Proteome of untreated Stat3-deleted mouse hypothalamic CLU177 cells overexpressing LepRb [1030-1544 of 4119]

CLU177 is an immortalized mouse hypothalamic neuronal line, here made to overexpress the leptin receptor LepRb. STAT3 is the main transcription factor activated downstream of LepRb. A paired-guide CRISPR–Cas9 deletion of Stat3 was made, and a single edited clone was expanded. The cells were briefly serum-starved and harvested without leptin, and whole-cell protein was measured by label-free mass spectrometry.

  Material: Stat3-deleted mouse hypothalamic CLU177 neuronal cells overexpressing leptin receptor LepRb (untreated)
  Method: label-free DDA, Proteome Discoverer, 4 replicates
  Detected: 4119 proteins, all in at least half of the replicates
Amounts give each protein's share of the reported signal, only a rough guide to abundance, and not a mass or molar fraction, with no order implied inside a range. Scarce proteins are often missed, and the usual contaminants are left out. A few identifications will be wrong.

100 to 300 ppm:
Gene	Accession
Acadl	P51174
Actn3	O88990
Actr1a	P61164
Agps	Q8C0I1
Ahctf1	Q8CJF7
Ahcyl1	Q80SW1
Anp32e	P97822
Ap2a2	P17427
Arf5	P84084
Arfgap2	Q99K28
Arhgef2	Q60875
Arl6ip5	Q8R5J9
Arpp19	P56212
Asap2	Q7SIG6
Asl	Q91YI0
Atad2	Q8CDM1
Atad3a	Q925I1
Atp2b1	G5E829
Bin1	O08539
Birc6	O88738
Blmh	Q8R016
C1qbp	O35658
Casp3	P70677
Cat	P24270
Cav1	P49817
Ccar1	Q8CH18
Ccdc47	Q9D024
Cd9	P40240
Cdc73	Q8JZM7
Cdk4	P30285
Cfdp1	O88271
Cfl2	P45591
Chordc1	Q9D1P4
Cip2a	Q8BWY9
Ckap2	Q3V1H1
Cluh	Q5SW19
Cnot1	Q6ZQ08
Cobll1	Q3UMF0
Col5a2	Q3U962
Col6a1	Q04857
Comt	O88587
Cope	O89079
Cops3	O88543
Cox7a2	P48771
Cpne1	Q8C166
Cryab	P23927
Csrp2	P97314
Ctbp1	O88712
Ctsa	P16675
Cyb5b	Q9CQX2
Cyc1	Q9D0M3
Dbt	P53395
Ddx27	Q921N6
Ddx42	Q810A7
Diaph1	O08808
Dimt1	Q9D0D4
Dkc1	Q9ESX5
Dlat	Q8BMF4
Dlg1	Q811D0
Dnajb1	Q9QYJ3
Dnajc9	Q91WN1
Dync1i2	O88487
Ebna1bp2	Q9D903
Ecpas	Q6PDI5
Ehd4	Q9EQP2
Eif1	P48024
Eif4a2	P10630
Eif6	O55135
Elp1	Q7TT37
Emc1	Q8C7X2
Eppk1	Q8R0W0
Erc1	Q99MI1
FAM120A	Q6A0A9
Fam162a	Q9D6U8
Fam3c	Q91VU0
Fam50a	Q9WV03
Farp1	F8VPU2
Fkbp2	P45878
Frg1	P97376
Ftsj3	Q9DBE9
Fundc2	Q9D6K8
Gaa	P70699
Gcat	O88986
Gfm1	Q8K0D5
Glg1	Q61543
Gnai2	P08752
Gorasp2	Q99JX3
Gps1	Q99LD4
Gtf2i	Q9ESZ8
Gtpbp4	Q99ME9
H2bc21	Q64524
H3c1	P68433
Hat1	Q8BY71
Hdac1	O09106
Hk1	P17710
Hmox2	O70252
Hnrnph2	P70333
Hspe1	Q64433
Idh3g	P70404
Igf2bp1	O88477
Igf2bp2	Q5SF07
Impdh1	P50096
Inf2	Q0GNC1
Kank2	Q8BX02
Kif11	Q6P9P6
Kif2a	P28740
Kif2c	Q922S8
Klc1	O88447
Letm1	Q9Z2I0
Lmnb2	P21619
Luc7l	Q9CYI4
Luc7l3	Q5SUF2
Lxn	P70202
Ly75	Q60767
Lyar	Q08288
Man2a1	P27046
Map2k1	P31938
Mapk3	Q63844
Marcksl1	P28667
Me2	Q99KE1
Metap1	Q8BP48
Mif	P34884
Mri1	Q9CQT1
Msh2	P43247
Mtch2	Q791V5
Mvp	Q9EQK5
Myh7b	A2AQP0
Nap1l4	Q78ZA7
Ncaph	Q8C156
Ncbp1	Q3UYV9
Nckap1	P28660
Nelfb	Q8C4Y3
Nip7	Q9CXK8
Nisch	Q80TM9
Nit2	Q9JHW2
Nol10	Q5RJG1
Nop14	Q8R3N1
Nploc4	P60670
Nptn	P97300
Nudt21	Q9CQF3
Nup107	Q8BH74
Nup133	Q8R0G9
Nup214	Q80U93
Ogt	Q8CGY8
P10404	P10404
P4ha2	Q60716
Pafah1b2	Q61206
Pak1ip1	Q9DCE5
Parva	Q9EPC1
Pbk	Q9JJ78
Pc	Q05920
Pck2	Q8BH04
Pcolce	Q61398
Pdcl3	Q8BVF2
Pdgfrb	P05622
Pds5b	Q4VA53
Pfkl	P12382
Pgp	Q8CHP8
Pitpna	P53810
Plin3	Q9DBG5
Plrg1	Q922V4
Pmm2	Q9Z2M7
Poglut3	G5E897
Pola1	P33609
Poldip3	Q8BG81
Polr2a	P08775
Polr2b	Q8CFI7
Ppil1	Q9D0W5
Ppp1cb	P62141
Ppp1r7	Q3UM45
Ppp2r2a	Q6P1F6
Prkaa1	Q5EG47
Prpf31	Q8CCF0
Prpf4	Q9DAW6
Prpf6	Q91YR7
Psap	Q61207
Psmb3	Q9R1P1
Psmb5	O55234
Psmb6	Q60692
Psmd14	O35593
Psmd4	O35226
Psme3	P61290
Ptpa	P58389
Pycr2	Q922Q4
Qdpr	Q8BVI4
Rab1b	Q9D1G1
Rab5c	P35278
Rab6a	P35279
Rad23b	P54728
Rad51	Q08297
Rbm17	Q8JZX4
Rbm19	Q8R3C6
Rbm28	Q8CGC6
Rfc2	Q9WUK4
Rfc5	Q9D0F6
Rhoa	Q9QUI0
Rnps1	Q99M28
Rpa1	Q8VEE4
Rtn3	Q9ES97
Sar1a	P36536
Scfd1	Q8BRF7
Scpep1	Q920A5
Scyl1	Q9EQC5
Sec22b	O08547
Septin5	Q9Z2Q6
Sfr1	Q8BP27
Slk	O54988
Smarca4	Q3TKT4
Smu1	Q3UKJ7
Snrnp40	Q6PE01
Snrpb	P27048
Snx4	Q91YJ2
Snx6	Q6P8X1
Srp54	P14576
Stau1	Q9Z108
Stoml2	Q99JB2
Stt3a	P46978
Sucla2	Q9Z2I9
Syap1	Q9D5V6
Tecr	Q9CY27
Tmed9	Q99KF1
Tnpo3	Q6P2B1
Top2b	Q64511
Tra2a	Q6PFR5
Trip10	Q8CJ53
Tsfm	Q9CZR8
Tsn	Q62348
Tuba1c	P68373
Tubb3	Q9ERD7
Tubb4a	Q9D6F9
Txn	P10639
Txnl4a	P83877
Ubap2	Q91VX2
Ube2c	Q9D1C1
Ube4b	Q9ES00
Usp15	Q8R5H1
Usp7	Q6A4J8
Utp20	Q5XG71
Vapb	Q9QY76
Vma21	Q78T54
Vps26a	P40336
Vps29	Q9QZ88
Washc5	Q8C2E7
Wbp11	Q923D5
Wdr43	Q6ZQL4
Xpnpep1	Q6P1B1
Xpo7	Q9EPK7
Xrn2	Q9DBR1
Zc3h15	Q3TIV5

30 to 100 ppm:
Gene	Accession
Aatf	Q9JKX4
Abi1	Q8CBW3
Acads	Q07417
Acap2	Q6ZQK5
Aco1	P28271
Acot8	P58137
Adnp	Q9Z103
Ak1	Q9R0Y5
Alcam	Q61490
Ampd2	Q9DBT5
Ap3b1	Q9Z1T1
Ap3d1	O54774
Arf6	P62331
Arhgap36	B1AUC7
Ash2l	Q91X20
Asph	Q8BSY0
Atp13a1	Q9EPE9
Atp5pd	Q9DCX2
Atp6v1c1	Q9Z1G3
Atrx	Q61687
Bag2	Q91YN9
Baiap2	Q8BKX1
Bax	Q07813
Bicd2	Q921C5
Bid	P70444
Bzw2	Q91VK1
C3	P01027
Camk2d	Q6PHZ2
Carm1	Q9WVG6
Cbx1	P83917
Ccdc124	Q9D8X2
Cd2ap	Q9JLQ0
Cdk11b	P24788
Cdkn2a	Q64364
Celf1	P28659
Cep170	Q6A065
Cggbp1	Q8BHG9
Cisd1	Q91WS0
Clasp1	Q80TV8
Clint1	Q99KN9
Cmpk1	Q9DBP5
Cnpy3	Q9DAU1
Cops6	O88545
Cops7a	Q9CZ04
Cops8	Q8VBV7
Copz1	P61924
Cpne3	Q8BT60
Cpsf1	Q9EPU4
Cpsf2	O35218
Crtap	Q9CYD3
Csnk1a1	Q8BK63
Cul2	Q9D4H8
Cux1	P53564
Cwc27	Q3TKY6
Cyrib	Q921M7
Dab2	P98078
Dag1	Q62165
Dazap1	Q9JII5
Dcaf8	Q8N7N5
Dclk1	Q9JLM8
Dcps	Q9DAR7
Dlgap5	Q8K4R9
Dnm2	P39054
Dock7	Q8R1A4
Eci1	P42125
Ecm1	Q61508
Edc4	Q3UJB9
Edf1	Q9JMG1
Eea1	Q8BL66
Eef1e1	Q9D1M4
Eif2b1	Q99LC8
Emc2	Q9CRD2
Eps15l1	Q60902
Ergic1	Q9DC16
Erp44	Q9D1Q6
Esf1	Q3V1V3
Fabp5	Q05816
Faf2	Q3TDN2
Fam98b	Q80VD1
Fbln2	P37889
Fermt2	Q8CIB5
Fhl1	P97447
Fis1	Q9CQ92
Fkbp11	Q9D1M7
Fkbp5	Q64378
Fmr1	P35922
Gar1	Q9CY66
Gatad2b	Q8VHR5
Gemin5	Q8BX17
Gigyf2	Q6Y7W8
Glod4	Q9CPV4
Gng12	Q9DAS9
Gng5	Q80SZ7
Grb2	Q60631
Grpel1	Q99LP6
Gsr	P47791
Gstm2	P15626
Gtf2f1	Q3THK3
H2-D1	P01899
Hars2	Q99KK9
Hdac2	P70288
Hectd1	Q69ZR2
Hells	Q60848
Hgs	Q99LI8
Hint1	P70349
Hm13	Q9D8V0
Hmga2	P52927
Hnrnpul1	Q8VDM6
Hpcal1	P62748
Hspa1b	P17879
Hspbp1	Q99P31
Ik	Q9Z1M8
Lamc1	P02468
Larp7	Q05CL8
Lox	P28301
Lsm6	P62313
Ltbp1	Q8CG19
Luzp1	Q8R4U7
Mad2l1	Q9Z1B5
Manf	Q9CXI5
Map1b	P14873
Map1s	Q8C052
Mbd2	Q9Z2E1
Mesd	Q9ERE7
Mfge8	P21956
Mpp1	P70290
Mprip	P97434
Mrpl12	Q9DB15
Mtatp8	P03930
Naa25	Q8BWZ3
Naxe	Q8K4Z3
Ncoa5	Q91W39
Ndrg3	Q9QYF9
Ndufa13	Q9ERS2
Ndufa8	Q9DCJ5
Ndufb5	Q9CQH3
Ndufv1	Q91YT0
Nfkb2	Q9WTK5
Nhp2	Q9CRB2
Nomo1	Q6GQT9
Nop16	Q9CPT5
Nt5c2	Q3V1L4
Nt5c3b	Q3UFY7
Nudcd1	Q6PIP5
Nup160	Q9Z0W3
Nup54	Q8BTS4
Nup58	Q8R332
Oxsr1	Q6P9R2
Pafah1b3	Q61205
Pcnp	Q6P8I4
Pdcd6	P12815
Pds5a	Q6A026
Pdxk	Q8K183
Pgls	Q9CQ60
Pgm2	Q7TSV4
Pgrmc2	Q80UU9
Phax	Q9JJT9
Picalm	Q7M6Y3
Plcb3	P51432
Plod1	Q9R0E2
Plp2	Q9R1Q7
Polr1c	P52432
Ppp1r18	Q8BQ30
Ppp1r2	Q9DCL8
Ppp2r1b	Q7TNP2
Ppp4r2	Q0VGB7
Ppp6r3	Q922D4
Prim2	P33610
Prkab1	Q9R078
Prkag1	O54950
Prpsap1	Q9D0M1
Psmd9	Q9CR00
Ptgs2	Q05769
Pttg1ip	Q8R143
Pus1	Q9WU56
Pwp1	Q99LL5
Qki	Q9QYS9
Rab10	P61027
Rab21	P35282
Rap2c	Q8BU31
Rbm22	Q8BHS3
Rbpj	P31266
Reep5	Q60870
Rfc3	Q8R323
Rnmt	Q9D0L8
RO60	O08848
Rpa2	Q62193
Rpf2	Q9JJ80
Rplp1	P47955
Rps27l	Q6ZWY3
Rrm2	P11157
Rrp1	P56183
Rrp12	Q6P5B0
Rrs1	Q9CYH6
Rtf1	A2AQ19
S100a13	P97352
Sar1b	Q9CQC9
Scarb2	O35114
Scrib	Q80U72
Sec23b	Q9D662
Sec61a1	P61620
Sec61b	Q9CQS8
Sec63	Q8VHE0
Selenot	P62342
Sema3a	O08665
Septin8	Q8CHH9
Sf3a2	Q62203
Sf3b4	Q8QZY9
Sgpl1	Q8R0X7
Slc25a12	Q8BH59
Slc29a1	Q9JIM1
Slfn9	B1ARD6
Smad2	Q62432
Smtn	Q921U8
Snrpc	Q62241
Snx12	O70493
Snx7	Q9CY18
Sod2	P09671
Sparc	P07214
Sri	Q6P069
Srp68	Q8BMA6
Srpk1	O70551
Srpra	Q9DBG7
Srprb	P47758
Stam	P70297
Stub1	Q9WUD1
Stx12	Q9ER00
Stxbp1	O08599
Suclg1	Q9WUM5
Sumo2	P61957
Surf4	Q64310
Swap70	Q6A028
Tbca	P48428
Tjp1	P39447
Tmed2	Q9R0Q3
Tmed5	Q9CXE7
Tmtc3	Q8BRH0
Tnpo2	Q99LG2
Tns3	Q5SSZ5
Tor1aip1	Q921T2
Tp53bp1	P70399
Trip6	Q9Z1Y4
Trir	Q9D735
Tsr1	Q5SWD9
Tubb2a	Q7TMM9
Tubg1	P83887
Txlna	Q6PAM1
Tyms	P07607
Ube2o	Q6ZPJ3
Ublcp1	Q8BGR9
Ubqln2	Q9QZM0
Ufd1	P70362
Ugp2	Q91ZJ5
Uqcrfs1	Q9CR68
Usp39	Q3TIX9
Utp14a	Q640M1
Washc2	Q6PGL7
Xrcc5	P27641
Yars2	Q8BYL4
Ykt6	Q9CQW1
Zc2hc1a	Q8BJH1
Zfr	O88532
Znf207	Q9JMD0
Znf326	O88291
Zpr1	Q62384
Zw10	O54692